Title: GC-MS metabolite profile of date palm (Phoenix dactylifera) fruit across ripening stages

Whole date palm fruits were sampled, peel and flesh together, from ten varieties. For each variety, fruits at several stages of ripening were collected alongside the mature fruit. Extracts were derivatized and analysed by gas chromatography–mass spectrometry, which mainly captures small polar metabolites such as sugars, organic acids and amino acids.

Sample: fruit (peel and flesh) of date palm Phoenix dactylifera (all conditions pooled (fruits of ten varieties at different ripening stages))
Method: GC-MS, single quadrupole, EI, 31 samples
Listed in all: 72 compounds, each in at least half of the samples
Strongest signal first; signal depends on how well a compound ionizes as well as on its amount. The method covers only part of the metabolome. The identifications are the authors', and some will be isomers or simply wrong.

rank	compound	seen in
1	Glucose	31/31
2	Fructose	31/31
3	Phosphate	31/31
4	Sucrose	31/31
5	Malic acid	31/31
6	1-Kestose	31/31
7	Isomaltose	31/31
8	myo-Inositol	31/31
9	Alanine	31/31
10	Glycerol	31/31
11	Fumaric acid	31/31
12	Lactic acid	31/31
13	Maltulose	28/31
14	Asparagine	31/31
15	Gluconic acid	31/31
16	Xylose	31/31
17	Ribose	31/31
18	Dihydroxyacetone	31/31
19	Glyceric acid	31/31
20	2,3-Butanediol	28/31
21	Glycine	31/31
22	Ribitol	28/31
23	Ethanolamine	31/31
24	Erythrulose	31/31
25	Serine	31/31
26	Erythronic acid (tentative)	31/31
27	Arabinose	31/31
28	Erythritol	27/31
29	Fucose	30/31
30	Threonic acid	31/31
31	Xylonic acid	31/31
32	Threitol	27/31
33	Hydroxypyruvic acid	31/31
34	2-Hydroxyglutaric acid	31/31
35	2-Pyrrolidinone	31/31
36	Xylitol	31/31
37	Propylene glycol	31/31
38	Glucosamine	25/31
39	Glycolic acid	31/31
40	Butanetriol	29/31
41	beta-Sitosterol	30/31
42	Glucose 6-phosphate	31/31
43	3-Deoxy-D-manno-octulosonic acid	31/31
44	Palatinitol	22/31
45	Homoserine	24/31
46	Ribulose	29/31
47	beta-Alanine	31/31
48	Fructose 6-phosphate	31/31
49	Succinic acid	31/31
50	Glucosaminic acid	31/31
51	Xylulose	26/31
52	Erythrose	25/31
53	4-Hydroxybutyric acid	30/31
54	alpha-Tocopherol	30/31
55	Citramalic acid	31/31
56	Pyruvic acid	30/31
57	Putrescine	23/31
58	3-Hydroxybutyric acid	31/31
59	Cyanoalanine	28/31
60	Fructose 1-phosphate	30/31
61	Inositol 1-phosphate	30/31
62	2-Aminobutyric acid	24/31
63	Ribonic acid	28/31
64	3-Hydroxypropanoic acid	30/31
65	MG 16:0	29/31
66	2-Furoic acid	18/31
67	Arabitol	21/31
68	2-Hydroxybutyric acid	17/31
69	Erythronic acid gamma-lactone	26/31
70	S-Methylcysteine	24/31
71	Acetoacetic acid	22/31
72	Sinapyl alcohol	20/31

Simple sugars lead the list, with glucose, fructose and sucrose near the top, as expected for a fruit that stores large amounts of sugar. The fructo-oligosaccharide 1-kestose and the disaccharide isomaltose also rank high, and malic acid is the most prominent organic acid. Signal intensity in this method depends on how each compound derivatizes and ionizes, so the order is not a strict ranking of concentrations.